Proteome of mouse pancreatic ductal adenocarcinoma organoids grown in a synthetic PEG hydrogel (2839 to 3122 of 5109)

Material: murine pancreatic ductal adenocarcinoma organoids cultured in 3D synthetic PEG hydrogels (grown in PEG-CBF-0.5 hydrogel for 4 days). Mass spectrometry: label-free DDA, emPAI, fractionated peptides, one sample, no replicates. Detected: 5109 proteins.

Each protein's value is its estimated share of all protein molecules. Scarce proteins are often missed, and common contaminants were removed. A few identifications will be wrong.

Protein zwilch homolog (Zwilch) [Q8R060]: 12 ppm; Chromatin assembly factor 1 subunit B (Chaf1b) [Q9D0N7]: 12 ppm; Transcription elongation factor SPT6 (Supt6h) [Q62383]: 12 ppm; Lipase maturation factor 2 (Lmf2) [Q8C3X8]: 11 ppm; Ubiquitin carboxyl-terminal hydrolase 3 (Usp3) [Q91W36]: 11 ppm; Ubiquitin-conjugating enzyme E2 variant 3 (Uevld) [Q3U1V6]: 11 ppm; Ran-binding protein 10 (Ranbp10) [Q6VN19]: 11 ppm; Unconventional prefoldin RPB5 interactor (Uri1) [Q3TLD5]: 11 ppm; DNA polymerase delta subunit 3 (Pold3) [Q9EQ28]: 11 ppm; RNA polymerase II subunit A C-terminal domain phosphatase (Ctdp1) [Q7TSG2]: 11 ppm; Ankyrin repeat domain-containing protein 17 (Ankrd17) [Q99NH0]: 11 ppm; C-Jun-amino-terminal kinase-interacting protein 4 (Spag9) [Q58A65]: 11 ppm; Dual E2 ubiquitin-conjugating enzyme/E3 ubiquitin-protein ligase BIRC6 (Birc6) [O88738]: 11 ppm; Exocyst complex component 1 (Exoc1) [Q8R3S6]: 11 ppm; Small ribosomal subunit protein mS31 (Mrps31) [Q61733]: 11 ppm; Interferon regulatory factor 3 (Irf3) [P70671]: 11 ppm; Putative E3 ubiquitin-protein ligase UBR7 (Ubr7) [Q8BU04]: 11 ppm; Charged multivesicular body protein 7 (Chmp7) [Q8R1T1]: 11 ppm; Immunity-related GTPase family Q protein (Irgq) [Q8VIM9]: 11 ppm; Spliceosome-associated protein CWC27 homolog (Cwc27) [Q3TKY6]: 11 ppm; TGF-beta-activated kinase 1 and MAP3K7-binding protein 1 (Tab1) [Q8CF89]: 11 ppm; Conserved oligomeric Golgi complex subunit 2 (Cog2) [Q921L5]: 11 ppm; SCY1-like protein 2 (Scyl2) [Q8CFE4]: 11 ppm; Ubiquitin carboxyl-terminal hydrolase 7 (Usp7) [Q6A4J8]: 11 ppm; E3 ubiquitin-protein ligase HUWE1 (Huwe1) [Q7TMY8]: 11 ppm; BRISC complex subunit Abraxas 2 (Abraxas2) [Q3TCJ1]: 11 ppm; Leucine-rich repeat transmembrane protein FLRT3 (Flrt3) [Q8BGT1]: 11 ppm; Galectin-8 (Lgals8) [Q9JL15]: 11 ppm; Sodium- and chloride-dependent taurine transporter (Slc6a6) [O35316]: 11 ppm; Sodium-coupled neutral amino acid symporter 1 (Slc38a1) [Q8K2P7]: 11 ppm.
Sarcolemmal membrane-associated protein (Slmap) [Q3URD3]: 11 ppm; HCLS1-binding protein 3 (Hs1bp3) [Q3TC93]: 11 ppm; Protein FAM234A (Fam234a) [Q8C0Z1]: 11 ppm; cAMP-dependent protein kinase catalytic subunit alpha (Prkaca) [P05132]: 11 ppm; Acyl-CoA (8-3)-desaturase (Fads1) [Q920L1]: 11 ppm; GRB10-interacting GYF protein 2 (Gigyf2) [Q6Y7W8]: 11 ppm; Polyadenylate-binding protein-interacting protein 1 (Paip1) [Q8VE62]: 11 ppm; RNA polymerase-associated protein RTF1 homolog (Rtf1) [A2AQ19]: 11 ppm; YLP motif-containing protein 1 (Ylpm1) [Q9R0I7]: 11 ppm; RNA-binding protein 12 (Rbm12) [Q8R4X3]: 11 ppm; Fragile X messenger ribonucleoprotein 1 (Fmr1) [P35922]: 11 ppm; DNA-directed RNA polymerase II subunit RPB1 (Polr2a) [P08775]: 11 ppm; HEAT repeat-containing protein 3 (Heatr3) [Q8BQM4]: 11 ppm; Formin-binding protein 1-like (Fnbp1l) [Q8K012]: 11 ppm; RNA-binding protein 5 (Rbm5) [Q91YE7]: 11 ppm; Galactosylgalactosylxylosylprotein 3-beta-glucuronosyltransferase 3 (B3gat3) [P58158]: 11 ppm; Tissue factor (F3) [P20352]: 11 ppm; Borealin (Cdca8) [Q8BHX3]: 11 ppm; Partitioning defective 6 homolog beta (Pard6b) [Q9JK83]: 11 ppm; SPRY domain-containing protein 4 (Spryd4) [Q91WK1]: 11 ppm; Peroxisomal membrane protein PMP34 (Slc25a17) [O70579]: 11 ppm; Coiled-coil domain-containing protein 86 (Ccdc86) [Q9JJ89]: 11 ppm; ADP-ribosyl cyclase/cyclic ADP-ribose hydrolase 2 (Bst1) [Q64277]: 11 ppm; Protein NipSnap homolog 1 (Nipsnap1) [O55125]: 11 ppm; Trafficking protein particle complex subunit 4 (Trappc4) [Q9ES56]: 11 ppm; DDB1- and CUL4-associated factor 8 (Dcaf8) [Q8N7N5]: 11 ppm; Mitochondrial Rho GTPase 1 (Rhot1) [Q8BG51]: 11 ppm; Uridine-cytidine kinase 1 (Uck1) [P52623]: 11 ppm; Pleckstrin homology domain-containing family F member 2 (Plekhf2) [Q91WB4]: 11 ppm; Thiopurine S-methyltransferase (Tpmt) [O55060]: 11 ppm.
Brain-specific serine protease 4 (Prss22) [Q9ER10]: 11 ppm; Enoyl-CoA hydratase domain-containing protein 2, mitochondrial (Echdc2) [Q3TLP5]: 11 ppm; NAD kinase 2, mitochondrial (Nadk2) [Q8C5H8]: 11 ppm; Transducin beta-like protein 3 (Tbl3) [Q8C4J7]: 11 ppm; Prolyl 3-hydroxylase OGFOD1 (Ogfod1) [Q3U0K8]: 11 ppm; General transcription factor 3C polypeptide 5 (Gtf3c5) [Q8R2T8]: 11 ppm; Triokinase/FMN cyclase (Tkfc) [Q8VC30]: 11 ppm; Activator of basal transcription 1 (Abt1) [Q9QYL7]: 11 ppm; RNA helicase aquarius (Aqr) [Q8CFQ3]: 11 ppm; Collagen alpha-1(III) chain (Col3a1) [P08121]: 11 ppm; Epidermal growth factor receptor substrate 15 (Eps15) [P42567]: 11 ppm; Probable ATP-dependent RNA helicase DDX41 (Ddx41) [Q91VN6]: 11 ppm; N-acylneuraminate cytidylyltransferase (Cmas) [Q99KK2]: 11 ppm; [Pyruvate dehydrogenase (acetyl-transferring)] kinase isozyme 1, mitochondrial (Pdk1) [Q8BFP9]: 11 ppm; Tyrosine--tRNA ligase, mitochondrial (Yars2) [Q8BYL4]: 11 ppm; Serine/threonine-protein kinase Chk1 (Chek1) [O35280]: 11 ppm; General transcription factor 3C polypeptide 4 (Gtf3c4) [Q8BMQ2]: 11 ppm; Tyrosine-protein kinase Yes (Yes1) [Q04736]: 11 ppm; Epoxide hydrolase 1 (Ephx1) [Q9D379]: 11 ppm; Lysine-specific demethylase 2A (Kdm2a) [P59997]: 11 ppm; Protein PALS1 (Pals1) [Q9JLB2]: 11 ppm; HBS1-like protein (Hbs1l) [Q69ZS7]: 11 ppm; Metastasis-associated protein MTA3 (Mta3) [Q924K8]: 11 ppm; Iron-sulfur clusters transporter ABCB7, mitochondrial (Abcb7) [Q61102]: 11 ppm; Inositol 1,4,5-trisphosphate-gated calcium channel ITPR3 (Itpr3) [P70227]: 11 ppm; DNA replication complex GINS protein SLD5 (Gins4) [Q99LZ3]: 11 ppm; Adrenodoxin, mitochondrial (Fdx1) [P46656]: 11 ppm; 5'-deoxynucleotidase HDDC2 (Hddc2) [Q3SXD3]: 11 ppm; Serine/threonine-protein kinase TAO3 (Taok3) [Q8BYC6]: 11 ppm; AN1-type zinc finger protein 5 (Zfand5) [O88878]: 11 ppm.
Mini-chromosome maintenance complex-binding protein (Mcmbp) [Q8R3C0]: 11 ppm; RNA-binding protein Musashi homolog 2 (Msi2) [Q920Q6]: 11 ppm; Eukaryotic translation initiation factor 4E type 2 (Eif4e2) [Q8BMB3]: 11 ppm; Glycogen [starch] synthase, muscle (Gys1) [Q9Z1E4]: 11 ppm; Ribosome quality control complex subunit TCF25 (Tcf25) [Q8R3L2]: 11 ppm; Homologous-pairing protein 2 homolog (Psmc3ip) [O35047]: 11 ppm; Protein-L-isoaspartate(D-aspartate) O-methyltransferase (Pcmt1) [P23506]: 11 ppm; Peroxisomal trans-2-enoyl-CoA reductase (Pecr) [Q99MZ7]: 11 ppm; Transmembrane emp24 domain-containing protein 5 (Tmed5) [Q9CXE7]: 11 ppm; RING1 and YY1-binding protein (Rybp) [Q8CCI5]: 11 ppm; Polypyrimidine tract-binding protein 2 (Ptbp2) [Q91Z31]: 11 ppm; Thiamine-triphosphatase (Thtpa) [Q8JZL3]: 11 ppm; Neutral amino acid transporter B(0) (Slc1a5) [P51912]: 11 ppm; Ectonucleoside triphosphate diphosphohydrolase 5 (Entpd5) [Q9WUZ9]: 11 ppm; U5 small nuclear ribonucleoprotein TSSC4 (Tssc4) [Q9JHE7]: 11 ppm; Urokinase-type plasminogen activator (Plau) [P06869]: 11 ppm; FAS-associated factor 2 (Faf2) [Q3TDN2]: 11 ppm; Ras-related protein Rab-27A (Rab27a) [Q9ERI2]: 11 ppm; GA-binding protein alpha chain (Gabpa) [Q00422]: 11 ppm; CLIP-associating protein 1 (Clasp1) [Q80TV8]: 11 ppm; LIM domain kinase 2 (Limk2) [O54785]: 11 ppm; DnaJ homolog subfamily B member 2 (Dnajb2) [Q9QYI5]: 11 ppm; Laminin subunit alpha-5 (Lama5) [Q61001]: 11 ppm; Heat shock 70 kDa protein 13 (Hspa13) [Q8BM72]: 11 ppm; Pentatricopeptide repeat-containing protein 2, mitochondrial (Ptcd2) [Q8R3K3]: 11 ppm; Pre-mRNA-splicing factor RBM22 (Rbm22) [Q8BHS3]: 11 ppm; Kunitz-type protease inhibitor 1 (Spint1) [Q9R097]: 11 ppm; Alpha-2-macroglobulin receptor-associated protein (Lrpap1) [P55302]: 11 ppm; Microtubule-associated protein 1S (Map1s) [Q8C052]: 11 ppm; Metal transporter CNNM4 (Cnnm4) [Q69ZF7]: 11 ppm.
Ubiquitin carboxyl-terminal hydrolase 47 (Usp47) [Q8BY87]: 11 ppm; Histone acetyltransferase KAT7 (Kat7) [Q5SVQ0]: 11 ppm; Mixed lineage kinase domain-like protein (Mlkl) [Q9D2Y4]: 11 ppm; Alpha-(1,6)-fucosyltransferase (Fut8) [Q9WTS2]: 11 ppm; NEDD8 ultimate buster 1 (Nub1) [P54729]: 11 ppm; Nucleolar protein 6 (Nol6) [Q8R5K4]: 11 ppm; TOM1-like protein 2 (Tom1l2) [Q5SRX1]: 11 ppm; Pleckstrin-2 (Plek2) [Q9WV52]: 11 ppm; Malonyl-CoA-acyl carrier protein transacylase, mitochondrial (Mcat) [Q8R3F5]: 11 ppm; 45 kDa calcium-binding protein (Sdf4) [Q61112]: 11 ppm; Serine/threonine-protein phosphatase 2A activator (Ptpa) [P58389]: 11 ppm; Nucleolar protein 4-like (Nol4l) [Q6DIB4]: 11 ppm; Cyclin-K (Ccnk) [O88874]: 11 ppm; Mitochondrial antiviral-signaling protein (Mavs) [Q8VCF0]: 11 ppm; 28S rRNA (uridine-N(3))-methyltransferase (Spout1) [Q3UHX9]: 11 ppm; Nuclear receptor-binding protein (Nrbp1) [Q99J45]: 11 ppm; WD repeat domain phosphoinositide-interacting protein 2 (Wipi2) [Q80W47]: 11 ppm; Diacylglycerol O-acyltransferase 1 (Dgat1) [Q9Z2A7]: 11 ppm; ADP-ribosylhydrolase ARH1 (Adprh) [P54923]: 11 ppm; Cell division cycle protein 27 homolog (Cdc27) [A2A6Q5]: 11 ppm; Geranylgeranyl transferase type-1 subunit beta (Pggt1b) [Q8BUY9]: 11 ppm; Ceramide synthase 5 (Cers5) [Q9D6K9]: 11 ppm; E3 ubiquitin-protein ligase BRE1A (Rnf20) [Q5DTM8]: 11 ppm; Peptide-N(4)-(N-acetyl-beta-glucosaminyl)asparagine amidase (Ngly1) [Q9JI78]: 11 ppm; TSC22 domain family protein 4 (Tsc22d4) [Q9EQN3]: 11 ppm; Quinone oxidoreductase (Cryz) [P47199]: 11 ppm; Delta(3,5)-Delta(2,4)-dienoyl-CoA isomerase, mitochondrial (Ech1) [O35459]: 11 ppm; Plakophilin-3 (Pkp3) [Q9QY23]: 11 ppm; Zinc finger CCCH domain-containing protein 18 (Zc3h18) [Q0P678]: 11 ppm; Lipopolysaccharide-responsive and beige-like anchor protein (Lrba) [Q9ESE1]: 11 ppm.
Protein ELYS (Ahctf1) [Q8CJF7]: 11 ppm; Protein mab-21-like 4 (Mab21l4) [Q8CEZ4]: 11 ppm; Motile sperm domain-containing protein 2 (Mospd2) [Q9CWP6]: 11 ppm; Probable ATP-dependent RNA helicase DDX49 (Ddx49) [Q4FZF3]: 11 ppm; Methionine--tRNA ligase, mitochondrial (Mars2) [Q499X9]: 11 ppm; Serine/threonine-protein phosphatase 6 regulatory subunit 1 (Ppp6r1) [Q7TSI3]: 10 ppm; Peroxisomal acyl-coenzyme A oxidase 1 (Acox1) [Q9R0H0]: 10 ppm; Methylmalonyl-CoA mutase, mitochondrial (Mmut) [P16332]: 10 ppm; Protein Hook homolog 1 (Hook1) [Q8BIL5]: 10 ppm; Coiled-coil and C2 domain-containing protein 1B (Cc2d1b) [Q8BRN9]: 10 ppm; Leucyl-cystinyl aminopeptidase (Lnpep) [Q8C129]: 10 ppm; Syndetin (Vps50) [Q8CI71]: 10 ppm; DNA ligase 3 (Lig3) [P97386]: 10 ppm; ATP-dependent translocase ABCB1 (Abcb1b) [P06795]: 10 ppm; F-actin-uncapping protein LRRC16A (Carmil1) [Q6EDY6]: 10 ppm; Claudin-6 (Cldn6) [Q9Z262]: 10 ppm; Interleukin-1 receptor antagonist protein (Il1rn) [P25085]: 10 ppm; DET1- and DDB1-associated protein 1 (Dda1) [Q9D9Z5]: 10 ppm; Receptor expression-enhancing protein 5 (Reep5) [Q60870]: 10 ppm; Small acidic protein (Smap) [Q9R0P4]: 10 ppm; NADH dehydrogenase [ubiquinone] 1 alpha subcomplex subunit 2 (Ndufa2) [Q9CQ75]: 10 ppm; Golgi phosphoprotein 3 (Golph3) [Q9CRA5]: 10 ppm; FGFR1 oncogene partner 2 homolog (Fgfr1op2) [Q9CRA9]: 10 ppm; Ceramide synthase 6 (Cers6) [Q8C172]: 10 ppm; Propionyl-CoA carboxylase beta chain, mitochondrial (Pccb) [Q99MN9]: 10 ppm; EARP and GARP complex-interacting protein 1 (Eipr1) [Q8K0G5]: 10 ppm; Exocyst complex component 7 (Exoc7) [O35250]: 10 ppm; Microtubule nucleation factor SSNA1 (Ssna1) [Q9JJ94]: 10 ppm; Ubiquitin-like modifier-activating enzyme 5 (Uba5) [Q8VE47]: 10 ppm; Potassium channel subfamily K member 1 (Kcnk1) [O08581]: 10 ppm.
rRNA-processing protein FCF1 homolog (Fcf1) [Q9CTH6]: 10 ppm; Pumilio homolog 1 (Pum1) [Q80U78]: 10 ppm; Protein kinase C and casein kinase II substrate protein 3 (Pacsin3) [Q99JB8]: 10 ppm; Protein disulfide-isomerase TMX3 (Tmx3) [Q8BXZ1]: 10 ppm; [Pyruvate dehydrogenase (acetyl-transferring)] kinase isozyme 3, mitochondrial (Pdk3) [Q922H2]: 10 ppm; Bcl-2-like protein 13 (Bcl2l13) [P59017]: 10 ppm; Prosaposin (Psap) [Q61207]: 10 ppm; Calcium-regulated heat stable protein 1 (Carhsp1) [Q9CR86]: 10 ppm; Transmembrane protein 45B (Tmem45b) [Q8VCZ2]: 10 ppm; Mitochondrial pyruvate carrier 2 (Mpc2) [Q9D023]: 10 ppm; Transcription initiation factor TFIID subunit 12 (Taf12) [Q8VE65]: 10 ppm; Protein Abitram (Abitram) [Q80ZQ9]: 10 ppm; Ribonuclease P protein subunit p14 (Rpp14) [Q9CQH8]: 10 ppm; Epimerase family protein SDR39U1 (Sdr39u1) [Q5M8N4]: 10 ppm; Regulation of nuclear pre-mRNA domain-containing protein 1B (Rprd1b) [Q9CSU0]: 10 ppm; 6-pyruvoyl tetrahydrobiopterin synthase (Pts) [Q9R1Z7]: 10 ppm; Probable RNA-binding protein 19 (Rbm19) [Q8R3C6]: 10 ppm; Band 4.1-like protein 4B (Epb41l4b) [Q9JMC8]: 10 ppm; Transmembrane protein 59 (Tmem59) [Q9QY73]: 10 ppm; Aldehyde dehydrogenase family 3 member B1 (Aldh3b1) [Q80VQ0]: 10 ppm; Integrin alpha-V (Itgav) [P43406]: 10 ppm; Coiled-coil domain-containing protein 137 (Ccdc137) [Q8R0K4]: 10 ppm; Ubiquitin-like modifier-activating enzyme ATG7 (Atg7) [Q9D906]: 10 ppm; Calpain-5 (Capn5) [O08688]: 10 ppm; Lysophospholipid acyltransferase LPCAT4 (Lpcat4) [Q6NVG1]: 10 ppm; Probable cytosolic iron-sulfur protein assembly protein CIAO1 (Ciao1) [Q99KN2]: 10 ppm; Membrane-bound glycerophospholipid O-acyltransferase 1 (Mboat1) [Q8BH98]: 10 ppm; Hydroxymethylglutaryl-CoA lyase, mitochondrial (Hmgcl) [P38060]: 10 ppm; Target of rapamycin complex subunit LST8 (Mlst8) [Q9DCJ1]: 10 ppm; N-acetylgalactosamine-6-sulfatase (Galns) [Q571E4]: 10 ppm.
Ras-related GTP-binding protein A (Rraga) [Q80X95]: 10 ppm; Glucosamine-6-phosphate deaminase 1 (Gnpda1) [O88958]: 10 ppm; Mediator of DNA damage checkpoint protein 1 (Mdc1) [Q5PSV9]: 10 ppm; Plasma membrane calcium-transporting ATPase 1 (Atp2b1) [G5E829]: 10 ppm; Exocyst complex component 8 (Exoc8) [Q6PGF7]: 10 ppm; Serine/threonine-protein phosphatase 4 regulatory subunit 1 (Ppp4r1) [Q8K2V1]: 10 ppm; NHS-like protein 3 (Nhsl3) [A2A7S8]: 10 ppm; 1,4-alpha-glucan-branching enzyme (Gbe1) [Q9D6Y9]: 10 ppm; Centrosomal protein of 170 kDa protein B (Cep170b) [Q80U49]: 10 ppm; Peptidyl-prolyl cis-trans isomerase G (Ppig) [A2AR02]: 10 ppm; Exportin-4 (Xpo4) [Q9ESJ0]: 10 ppm; Kinesin light chain 3 (Klc3) [Q91W40]: 10 ppm; Transmembrane protein 87A (Tmem87a) [Q8BXN9]: 10 ppm; Paxillin (Pxn) [Q8VI36]: 10 ppm; Prolyl 4-hydroxylase subunit alpha-1 (P4ha1) [Q60715]: 10 ppm; Cysteine sulfinic acid decarboxylase (Csad) [Q9DBE0]: 10 ppm; G-rich sequence factor 1 (Grsf1) [Q8C5Q4]: 10 ppm; Spermatogenesis-defective protein 39 homolog (Vipas39) [Q8BGQ1]: 10 ppm; Kinetochore protein Nuf2 (Nuf2) [Q99P69]: 10 ppm; E3 ubiquitin-protein ligase HECTD1 (Hectd1) [Q69ZR2]: 10 ppm; Rho GTPase-activating protein 5 (Arhgap5) [P97393]: 10 ppm; Trafficking protein particle complex subunit 13 (Trappc13) [Q3TIR1]: 10 ppm; F-box only protein 3 (Fbxo3) [Q9DC63]: 10 ppm; CAAX prenyl protease 1 homolog (Zmpste24) [Q80W54]: 10 ppm; Lipid droplet-regulating VLDL assembly factor AUP1 (Aup1) [P70295]: 10 ppm; DEP domain-containing mTOR-interacting protein (Deptor) [Q570Y9]: 10 ppm; General transcription factor IIE subunit 1 (Gtf2e1) [Q9D0D5]: 10 ppm; Dimethyladenosine transferase (Dimt1) [Q9D0D4]: 10 ppm; N-acetyltaurine hydrolase (Pter) [Q60866]: 10 ppm; Spermine synthase (Sms) [P97355]: 10 ppm.
Dual specificity mitogen-activated protein kinase kinase 6 (Map2k6) [P70236]: 10 ppm; Nucleoporin NUP188 (Nup188) [Q6ZQH8]: 10 ppm; Vacuolar protein sorting-associated protein 51 homolog (Vps51) [Q3UVL4]: 10 ppm; Creatine kinase B-type (Ckb) [Q04447]: 10 ppm; Mitogen-activated protein kinase 13 (Mapk13) [Q9Z1B7]: 10 ppm; Basement membrane-specific heparan sulfate proteoglycan core protein (Hspg2) [Q05793]: 10 ppm; Acyl-coenzyme A synthetase ACSM3, mitochondrial (Acsm3) [Q3UNX5]: 9.9 ppm; Pyruvate kinase PKLR (Pklr) [P53657]: 9.9 ppm; Microtubule-associated protein 1B (Map1b) [P14873]: 9.9 ppm; DNA topoisomerase 3-beta-1 (Top3b) [Q9Z321]: 9.9 ppm; Protein phosphatase 1 regulatory subunit 21 (Ppp1r21) [Q3TDD9]: 9.9 ppm; AP-3 complex subunit delta-1 (Ap3d1) [O54774]: 9.9 ppm; Large ribosomal subunit protein bL21m (Mrpl21) [Q9D1N9]: 9.8 ppm; YEATS domain-containing protein 4 (Yeats4) [Q9CR11]: 9.8 ppm; CD151 antigen (Cd151) [O35566]: 9.8 ppm; Transportin-2 (Tnpo2) [Q99LG2]: 9.8 ppm; Nuclear speckle splicing regulatory protein 1 (Nsrp1) [Q5NCR9]: 9.8 ppm; Phosphatidylserine decarboxylase proenzyme, mitochondrial (Pisd) [Q8BSF4]: 9.8 ppm; Homeobox protein cut-like 1 (Cux1) [P53564]: 9.8 ppm; Trafficking protein particle complex subunit 6B (Trappc6b) [Q9D289]: 9.8 ppm; Protein LZIC (Lzic) [Q8K3C3]: 9.8 ppm; Peptidyl-prolyl cis-trans isomerase H (Ppih) [Q9D868]: 9.8 ppm; Adaptin ear-binding coat-associated protein 2 (Necap2) [Q9D1J1]: 9.8 ppm; 60S ribosomal export protein NMD3 (Nmd3) [Q99L48]: 9.8 ppm; Adaptin ear-binding coat-associated protein 1 (Necap1) [Q9CR95]: 9.8 ppm; Ubiquitin carboxyl-terminal hydrolase isozyme L1 (Uchl1) [Q9R0P9]: 9.8 ppm; Claudin domain-containing protein 1 (Cldnd1) [Q9CQX5]: 9.8 ppm; SUN domain-containing protein 2 (Sun2) [Q8BJS4]: 9.8 ppm; Protein FAM3D (Fam3d) [P97805]: 9.8 ppm; Early endosome antigen 1 (Eea1) [Q8BL66]: 9.8 ppm.
Protein SCO1 homolog, mitochondrial (Sco1) [Q5SUC9]: 9.8 ppm; Syntaxin-6 (Stx6) [Q9JKK1]: 9.8 ppm; Short/branched chain specific acyl-CoA dehydrogenase, mitochondrial (Acadsb) [Q9DBL1]: 9.8 ppm; Tether containing UBX domain for GLUT4 (Aspscr1) [Q8VBT9]: 9.8 ppm; Ankyrin repeat and LEM domain-containing protein 2 (Ankle2) [Q6P1H6]: 9.8 ppm; E3 ubiquitin-protein ligase ZNRF2 (Znrf2) [Q71FD5]: 9.8 ppm; STING ER exit protein (Steep1) [Q8VDP2]: 9.8 ppm; Small ribosomal subunit protein bS1m (Mrps28) [Q9CY16]: 9.8 ppm; Delta(14)-sterol reductase TM7SF2 (Tm7sf2) [Q71KT5]: 9.8 ppm; Tumor necrosis factor alpha-induced protein 8 (Tnfaip8) [Q921Z5]: 9.8 ppm; Adenylyltransferase and sulfurtransferase MOCS3 (Mocs3) [A2BDX3]: 9.8 ppm; V-type proton ATPase subunit D (Atp6v1d) [P57746]: 9.8 ppm; Tuftelin-interacting protein 11 (Tfip11) [Q9ERA6]: 9.8 ppm; Kinesin-like protein KIF3B (Kif3b) [Q61771]: 9.7 ppm.